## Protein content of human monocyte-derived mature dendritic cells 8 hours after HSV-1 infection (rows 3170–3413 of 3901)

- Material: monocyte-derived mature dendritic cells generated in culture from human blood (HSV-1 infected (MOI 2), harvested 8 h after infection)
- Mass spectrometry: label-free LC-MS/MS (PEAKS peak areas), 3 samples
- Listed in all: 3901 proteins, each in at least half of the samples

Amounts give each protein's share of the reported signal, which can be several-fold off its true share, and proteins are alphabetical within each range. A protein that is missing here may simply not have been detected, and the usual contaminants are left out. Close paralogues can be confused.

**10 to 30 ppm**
gene	protein id	protein
AKAP9	A0A0A0MRE9	A-kinase anchor protein 9
AP5S1	Q9NUS5	AP-5 complex subunit sigma-1
ARMC6	Q6NXE6	Armadillo repeat-containing protein 6
ATL1	Q8WXF7	Atlastin-1
BAG2	O95816	BAG family molecular chaperone regulator 2
BIVM-ERCC5	R4GMW8	BIVM-ERCC5 readthrough
BPNT2	Q9NX62	Golgi-resident adenosine 3',5'-bisphosphate 3'-phosphatase
BRAP	Q7Z569	BRCA1-associated protein
CDIPT	B3KY94	CDP-diacylglycerol--inositol 3-phosphatidyltransferase
CNN3	Q15417	Calponin-3
COG7	P83436	Conserved oligomeric Golgi complex subunit 7
CR1	P17927	Complement receptor type 1
DNAJC21	Q5F1R6	DnaJ homolog subfamily C member 21
DUSP22	Q9NRW4	Dual specificity protein phosphatase 22
FAF1	Q9UNN5	FAS-associated factor 1
GGT5	P36269	Glutathione hydrolase 5 proenzyme
IMPACT	Q9P2X3	Protein IMPACT
IRAK4	Q9NWZ3	Interleukin-1 receptor-associated kinase 4
IWS1	Q96ST2	Protein IWS1 homolog
MRPL54	Q6P161	Large ribosomal subunit protein mL54
NAIP	A0A0G2JNC7	Baculoviral IAP repeat-containing protein 1
NRBF2	Q96F24	Nuclear receptor-binding factor 2
PDP1	Q9P0J1	[Pyruvate dehydrogenase [acetyl-transferring]]-phosphatase 1, mitochondrial
PDS5A	Q29RF7	Sister chromatid cohesion protein PDS5 homolog A
PGAM5	Q96HS1	Serine/threonine-protein phosphatase PGAM5, mitochondrial
PIP5K1C	O60331	Phosphatidylinositol 4-phosphate 5-kinase type-1 gamma
PPP1R12C	Q9BZL4	Protein phosphatase 1 regulatory subunit 12C
PPTC7	Q8NI37	Protein phosphatase PTC7 homolog
PTDSS1	P48651	Phosphatidylserine synthase 1
RBBP5	Q15291	Retinoblastoma-binding protein 5
RPRD2	Q5VT52	Regulation of nuclear pre-mRNA domain-containing protein 2
SIN3A	Q96ST3	Paired amphipathic helix protein Sin3a
SLMAP	Q14BN4	Sarcolemmal membrane-associated protein
SMAP1	Q8IYB5	Stromal membrane-associated protein 1
SMPD4	Q9NXE4	Sphingomyelin phosphodiesterase 4
SUN2	Q9UH99	SUN domain-containing protein 2
TBC1D22A	A0A0A0MRY0	TBC1 domain family member 22A
TPD52	P55327	Tumor protein D52
TSNAX	Q99598	Translin-associated protein X
UBL4A	P11441	Ubiquitin-like protein 4A
USP11	P51784	Ubiquitin carboxyl-terminal hydrolase 11
ZC3H7A	Q8IWR0	Zinc finger CCCH domain-containing protein 7A

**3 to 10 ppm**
symbol	accession	name	matched species
AAR2	A2A2Q9	Protein AAR2 homolog	Homo sapiens
AASDHPPT	Q9NRN7	L-aminoadipate-semialdehyde dehydrogenase-phosphopantetheinyl transferase	Homo sapiens
AGO2	Q9UKV8	Protein argonaute-2	Homo sapiens
AMDHD2	Q9Y303	N-acetylglucosamine-6-phosphate deacetylase	Homo sapiens
AMPD3	Q01432	AMP deaminase 3	Homo sapiens
ANKHD1	Q8IWZ3	Ankyrin repeat and KH domain-containing protein 1	Homo sapiens
ANO10	Q9NW15	Anoctamin-10	Homo sapiens
ASH2L	F5H8F7	Set1/Ash2 histone methyltransferase complex subunit ASH2	Homo sapiens
ATG5	Q9H1Y0	Autophagy protein 5	Homo sapiens
ATP9B	O43861	Probable phospholipid-transporting ATPase IIB	Homo sapiens
BCAP29	B7Z2L0	B-cell receptor-associated protein 29	Homo sapiens
BCR	P11274	Breakpoint cluster region protein	Homo sapiens
BIRC3	Q13489	Baculoviral IAP repeat-containing protein 3	Homo sapiens
BRD4	O60885	Bromodomain-containing protein 4	Homo sapiens
BZW2	E7ETZ4	Basic leucine zipper and W2 domain-containing protein 2	Homo sapiens
C2CD2L	O14523	Phospholipid transfer protein C2CD2L	Homo sapiens
C4A	A0A0G2JPR0	Complement C4-A	Homo sapiens
CALCRL	Q16602	Calcitonin gene-related peptide type 1 receptor	Homo sapiens
CASP8	Q14790	Caspase-8	Homo sapiens
CCDC50	Q8IVM0	Coiled-coil domain-containing protein 50	Homo sapiens
CDC23	Q9UJX2	Cell division cycle protein 23 homolog	Homo sapiens
CDC34	P49427	Ubiquitin-conjugating enzyme E2 R1	Homo sapiens
CDC42EP4	Q9H3Q1	Cdc42 effector protein 4	Homo sapiens
CDKN1B	P46527	Cyclin-dependent kinase inhibitor 1B	Homo sapiens
CECR1	B4E3Q4	Adenosine deaminase CECR1	Homo sapiens
CETN2	P41208	Centrin-2	Homo sapiens
CHCHD3	Q9NX63	MICOS complex subunit MIC19	Homo sapiens
CHST7	Q9NS84	Carbohydrate sulfotransferase 7	Homo sapiens
CLCN5	P51795	H(+)/Cl(-) exchange transporter 5	Homo sapiens
CLUH	I3L2B0	Clustered mitochondria protein homolog	Homo sapiens
CNNM4	Q6P4Q7	Metal transporter CNNM4	Homo sapiens
CNOT10	Q9H9A5	CCR4-NOT transcription complex subunit 10	Homo sapiens
CNOT11	Q9UKZ1	CCR4-NOT transcription complex subunit 11	Homo sapiens
CNOT3	H0Y5X7	CCR4-NOT transcription complex subunit 3	Homo sapiens
COG2	Q14746	Conserved oligomeric Golgi complex subunit 2	Homo sapiens
COMMD7	Q86VX2	COMM domain-containing protein 7	Homo sapiens
CPQ	Q9Y646	Carboxypeptidase Q	Homo sapiens
CRTC2	Q53ET0	CREB-regulated transcription coactivator 2	Homo sapiens
CTBS	Q01459	Di-N-acetylchitobiase	Homo sapiens
CTDP1	K7EJD2	RNA polymerase II subunit A C-terminal domain phosphatase	Homo sapiens
CTNNBL1	Q8WYA6	Beta-catenin-like protein 1	Homo sapiens
CTSA	P10619	Lysosomal protective protein	Homo sapiens
DAPK1	P53355	Death-associated protein kinase 1	Homo sapiens
DCAF7	P61962	DDB1- and CUL4-associated factor 7	Homo sapiens
DDX21	Q9NR30	Nucleolar RNA helicase 2	Homo sapiens
DDX46	A0A0C4DG89	Probable ATP-dependent RNA helicase DDX46	Homo sapiens
DEF6	Q9H4E7	Differentially expressed in FDCP 6 homolog	Homo sapiens
DENND4A	Q7Z401	C-myc promoter-binding protein	Homo sapiens
DHX16	O60231	Pre-mRNA-splicing factor ATP-dependent RNA helicase DHX16	Homo sapiens
DHX36	Q9H2U1	ATP-dependent DNA/RNA helicase DHX36	Homo sapiens
DIAPH2	A6NML8	Diaphanous homolog 2 (Drosophila) isoform CRA_c	Homo sapiens
DNAJC9	Q8WXX5	DnaJ homolog subfamily C member 9	Homo sapiens
DOCK6	Q96HP0	Dedicator of cytokinesis protein 6	Homo sapiens
DOCK7	Q96N67	Dedicator of cytokinesis protein 7	Homo sapiens
DPYD	Q12882	Dihydropyrimidine dehydrogenase [NADP(+)]	Homo sapiens
DRG2	A8MZF9	Developmentally-regulated GTP-binding protein 2	Homo sapiens
ECI2	O75521	Enoyl-CoA delta isomerase 2	Homo sapiens
EIF1AD	E9PLI6	Probable RNA-binding protein EIF1AD	Homo sapiens
ELMSAN1	A0A1C7CYX1	ELM2 and SANT domain-containing protein 1	Homo sapiens
FADD	Q13158	FAS-associated death domain protein	Homo sapiens
FCHO2	Q0JRZ9	F-BAR domain only protein 2	Homo sapiens
FECH	P22830	Ferrochelatase, mitochondrial	Homo sapiens
FEN1	P39748	Flap endonuclease 1	Homo sapiens
FIG4	Q92562	Polyphosphoinositide phosphatase	Homo sapiens
FNDC3A	Q9Y2H6	Fibronectin type-III domain-containing protein 3A	Homo sapiens
FNTB	P49356	Protein farnesyltransferase subunit beta	Homo sapiens
FPGT	O14772	Fucose-1-phosphate guanylyltransferase	Homo sapiens
FRMD8	Q9BZ67	FERM domain-containing protein 8	Homo sapiens
FYB1	O15117	FYN-binding protein 1	Homo sapiens
GABPA	Q06546	GA-binding protein alpha chain	Homo sapiens
GBP4	Q96PP9	Guanylate-binding protein 4	Homo sapiens
gC	P10228	Envelope glycoprotein C	Human herpesvirus 1
GCC1	Q96CN9	GRIP and coiled-coil domain-containing protein 1	Homo sapiens
GEMIN5	Q8TEQ6	Gem-associated protein 5	Homo sapiens
GGPS1	O95749	Geranylgeranyl pyrophosphate synthase	Homo sapiens
GPCPD1	Q9NPB8	Glycerophosphocholine phosphodiesterase GPCPD1	Homo sapiens
GPHN	H0YJ30	Gephyrin	Homo sapiens
GRAMD4	Q6IC98	GRAM domain-containing protein 4	Homo sapiens
GTF2E2	P29084	Transcription initiation factor IIE subunit beta	Homo sapiens
GTF3C5	Q9Y5Q8	General transcription factor 3C polypeptide 5	Homo sapiens
H1-2	P16403	Histone H1.2	Homo sapiens
HAVCR2	Q8TDQ0	Hepatitis A virus cellular receptor 2	Homo sapiens
HLA-F	P30511	HLA class I histocompatibility antigen, alpha chain F	Homo sapiens
HSD17B8	Q92506	(3R)-3-hydroxyacyl-CoA dehydrogenase	Homo sapiens
ICOSLG	K4DIA0	ICOS ligand	Homo sapiens
INTS3	Q68E01	Integrator complex subunit 3	Homo sapiens
IPO4	Q8TEX9	Importin-4	Homo sapiens
ISY1	Q9ULR0	Pre-mRNA-splicing factor ISY1 homolog	Homo sapiens
ITGAV	P06756	Integrin alpha-V	Homo sapiens
JUND	P17535	Transcription factor JunD	Homo sapiens
KCMF1	Q9P0J7	E3 ubiquitin-protein ligase KCMF1	Homo sapiens
KDM1A	O60341	Lysine-specific histone demethylase 1A	Homo sapiens
LARS2	E9PHM2	Probable leucine--tRNA ligase mitochondrial	Homo sapiens
LEMD3	Q9Y2U8	Inner nuclear membrane protein Man1	Homo sapiens
LGALS9B	Q3B8N2	Galectin-9B	Homo sapiens
LNPK	Q9C0E8	Endoplasmic reticulum junction formation protein lunapark	Homo sapiens
LYRM7	D6R994	Complex III assembly factor LYRM7	Homo sapiens
MAN1B1	Q9UKM7	Endoplasmic reticulum mannosyl-oligosaccharide 1,2-alpha-mannosidase	Homo sapiens
MAPK3	P27361	Mitogen-activated protein kinase 3	Homo sapiens
MBD2	Q9UBB5	Methyl-CpG-binding domain protein 2	Homo sapiens
METTL3	Q86U44	N(6)-adenosine-methyltransferase catalytic subunit METTL3	Homo sapiens
MKRN1	Q9UHC7	E3 ubiquitin-protein ligase makorin-1	Homo sapiens
MPI	P34949	Mannose-6-phosphate isomerase	Homo sapiens
MPZL1	O95297	Myelin protein zero-like protein 1	Homo sapiens
MRPL13	Q9BYD1	Large ribosomal subunit protein uL13m	Homo sapiens
MRPL53	Q96EL3	Large ribosomal subunit protein mL53	Homo sapiens
MRPS9	P82933	Small ribosomal subunit protein uS9m	Homo sapiens
MRTO4	Q9UKD2	mRNA turnover protein 4 homolog	Homo sapiens
NCBP3	Q53F19	Nuclear cap-binding protein subunit 3	Homo sapiens
NDUFA11	Q86Y39	NADH dehydrogenase [ubiquinone] 1 alpha subcomplex subunit 11	Homo sapiens
NDUFAF2	Q8N183	NADH dehydrogenase [ubiquinone] 1 alpha subcomplex assembly factor 2	Homo sapiens
NELFB	Q8WX92	Negative elongation factor B	Homo sapiens
NELFCD	Q8IXH7	Negative elongation factor C/D	Homo sapiens
NFXL1	Q6ZNB6	NF-X1-type zinc finger protein NFXL1	Homo sapiens
NOP2	P46087	28S rRNA (cytosine(4447)-C(5))-methyltransferase	Homo sapiens
NOTCH2	Q04721	Neurogenic locus notch homolog protein 2	Homo sapiens
NXF1	Q9UBU9	Nuclear RNA export factor 1	Homo sapiens
ORM2	P19652	Alpha-1-acid glycoprotein 2	Homo sapiens
OSBPL3	Q9H4L5	Oxysterol-binding protein-related protein 3	Homo sapiens
P2RX4	F6SFZ6	P2X purinoceptor 4	Homo sapiens
PAPOLA	P51003	Poly(A) polymerase alpha	Homo sapiens
PCIF1	Q9H4Z3	mRNA (2'-O-methyladenosine-N(6)-)-methyltransferase	Homo sapiens
PIPSL	A2A3N6	Putative PIP5K1A and PSMD4-like protein	Homo sapiens
PKD2	Q13563	Polycystin-2	Homo sapiens
PLD2	O14939	Phospholipase D2	Homo sapiens
PNKP	M0R3C8	Bifunctional polynucleotide phosphatase/kinase	Homo sapiens
POU2F1	A0A0C4DG88	POU domain protein	Homo sapiens
PPFIA1	Q13136	Liprin-alpha-1	Homo sapiens
PPIH	O43447	Peptidyl-prolyl cis-trans isomerase H	Homo sapiens
PPIL3	H7BZ14	Peptidyl-prolyl cis-trans isomerase	Homo sapiens
PPIL4	Q8WUA2	Peptidyl-prolyl cis-trans isomerase-like 4	Homo sapiens
PPP6R2	O75170	Serine/threonine-protein phosphatase 6 regulatory subunit 2	Homo sapiens
PPT1	P50897	Palmitoyl-protein thioesterase 1	Homo sapiens
PRAG1	Q86YV5	Inactive tyrosine-protein kinase PRAG1	Homo sapiens
PRPF38B	Q5VTL8	Pre-mRNA-splicing factor 38B	Homo sapiens
PTBP1	A0A0U1RRM4	Polypyrimidine tract-binding protein 1	Homo sapiens
PTGIR	P43119	Prostacyclin receptor	Homo sapiens
PTMA	P06454	Prothymosin alpha	Homo sapiens
RAB29	O14966	Ras-related protein Rab-7L1	Homo sapiens
RASA1	P20936	Ras GTPase-activating protein 1	Homo sapiens
RASAL1	O95294	RasGAP-activating-like protein 1	Homo sapiens
RBBP9	O75884	Serine hydrolase RBBP9	Homo sapiens
RBM10	P98175	RNA-binding protein 10	Homo sapiens
RDH14	Q9HBH5	Retinol dehydrogenase 14	Homo sapiens
RHBDF2	Q6PJF5	Inactive rhomboid protein 2	Homo sapiens
RNF170	Q96K19	E3 ubiquitin-protein ligase RNF170	Homo sapiens
RNF20	Q5VTR2	E3 ubiquitin-protein ligase BRE1A	Homo sapiens
RNF40	O75150	E3 ubiquitin-protein ligase BRE1B	Homo sapiens
RTF2	Q9BY42	Replication termination factor 2	Homo sapiens
SCAF1	Q9H7N4	Splicing factor, arginine/serine-rich 19	Homo sapiens
SH3PXD2A	Q5TCZ1	SH3 and PX domain-containing protein 2A	Homo sapiens
SIL1	D6REA1	Nucleotide exchange factor SIL1	Homo sapiens
SLC4A2	P04920	Anion exchange protein 2	Homo sapiens
SLC7A5	Q01650	Large neutral amino acids transporter small subunit 1	Homo sapiens
SMAD2	Q15796	Mothers against decapentaplegic homolog 2	Homo sapiens
SMCHD1	A6NHR9	Structural maintenance of chromosomes flexible hinge domain-containing protein 1	Homo sapiens
SPRED2	Q7Z698	Sprouty-related, EVH1 domain-containing protein 2	Homo sapiens
STARD3	J3QLM1	StAR-related lipid transfer protein 3	Homo sapiens
STING1	Q86WV6	Stimulator of interferon genes protein	Homo sapiens
STK3	Q13188	Serine/threonine-protein kinase 3	Homo sapiens
STRIP1	Q5VSL9	Striatin-interacting protein 1	Homo sapiens
STRN4	F5GYK2	Striatin-4	Homo sapiens
STX3	A0A0J9YW33	Syntaxin-3	Homo sapiens
STXBP1	A0A1B0GTP9	Syntaxin-binding protein 1	Homo sapiens
TARS2	Q9BW92	Threonine--tRNA ligase, mitochondrial	Homo sapiens
THOC1	A0A087WWS1	THO complex subunit 1	Homo sapiens
THOC6	Q86W42	THO complex subunit 6	Homo sapiens
THOC7	Q6I9Y2	THO complex subunit 7	Homo sapiens
TIMM17B	O60830	Mitochondrial import inner membrane translocase subunit Tim17-B	Homo sapiens
TLE3	H0YNT2	Transducin-like enhancer protein 3	Homo sapiens
TNPO2	O14787	Transportin-2	Homo sapiens
TOR4A	Q9NXH8	Torsin-4A	Homo sapiens
TPM1	H0YK48	Tropomyosin alpha-1 chain	Homo sapiens
TPRN	Q4KMQ1	Taperin	Homo sapiens
TRAPPC5	Q8IUR0	Trafficking protein particle complex subunit 5	Homo sapiens
TRAPPC6B	Q86SZ2	Trafficking protein particle complex subunit 6B	Homo sapiens
TRIM56	Q9BRZ2	E3 ubiquitin-protein ligase TRIM56	Homo sapiens
TRMT61A	Q96FX7	tRNA (adenine(58)-N(1))-methyltransferase catalytic subunit TRMT61A	Homo sapiens
TRNT1	Q96Q11	CCA tRNA nucleotidyltransferase 1, mitochondrial	Homo sapiens
TYK2	E9PM19	Tyrosine-protein kinase	Homo sapiens
UBE2O	Q9C0C9	(E3-independent) E2 ubiquitin-conjugating enzyme	Homo sapiens
UBR2	Q8IWV8	E3 ubiquitin-protein ligase UBR2	Homo sapiens
UCHL5	Q5LJA5	Ubiquitin carboxyl-terminal hydrolase	Homo sapiens
UFSP2	Q9NUQ7	Ufm1-specific protease 2	Homo sapiens
UL21	P10205	Tegument protein UL21	Human herpesvirus 1
UL9	P10193	Replication origin-binding protein	Human herpesvirus 1
USP19	O94966	Ubiquitin carboxyl-terminal hydrolase 19	Homo sapiens
VPS50	Q96JG6	Syndetin	Homo sapiens
WDR7	Q9Y4E6	WD repeat-containing protein 7	Homo sapiens
WHAMM	Q8TF30	WASP homolog-associated protein with actin, membranes and microtubules	Homo sapiens
XPO6	Q96QU8	Exportin-6	Homo sapiens
XRCC4	Q13426	DNA repair protein XRCC4	Homo sapiens
YARS2	Q9Y2Z4	Tyrosine--tRNA ligase, mitochondrial	Homo sapiens
YLPM1	P49750	YLP motif-containing protein 1	Homo sapiens
ZC3H11A	O75152	Zinc finger CCCH domain-containing protein 11A	Homo sapiens
ZC3H7B	Q9UGR2	Zinc finger CCCH domain-containing protein 7B	Homo sapiens
ZDHHC13	Q8IUH4	Palmitoyltransferase ZDHHC13	Homo sapiens
ZER1	Q7Z7L7	Protein zer-1 homolog	Homo sapiens
ZMIZ1	Q9ULJ6	Zinc finger MIZ domain-containing protein 1	Homo sapiens
ZNF330	Q9Y3S2	Zinc finger protein 330	Homo sapiens
ZNF622	Q969S3	Cytoplasmic 60S subunit biogenesis factor ZNF622	Homo sapiens
ZW10	O43264	Centromere/kinetochore protein zw10 homolog	Homo sapiens